Arabidopsis thaliana At5g56140 KH domain-containing protein At5g56140 [Q9FKT4]

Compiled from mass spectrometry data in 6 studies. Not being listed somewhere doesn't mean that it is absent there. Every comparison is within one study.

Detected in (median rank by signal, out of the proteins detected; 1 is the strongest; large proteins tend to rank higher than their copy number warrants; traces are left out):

- whole plant [rank 3900 of 8500 (2 studies, 2700 to 5100)]
- root [rank 3900 of 7800 (2 studies, 3300 to 4600)]
- seed [rank 4800 of 7800 (1 study)]

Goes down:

- ciaf1-1 mutant vs wild type Col-0 [leaves of mature rosette of Arabidopsis thaliana]: 1.4x (n=2)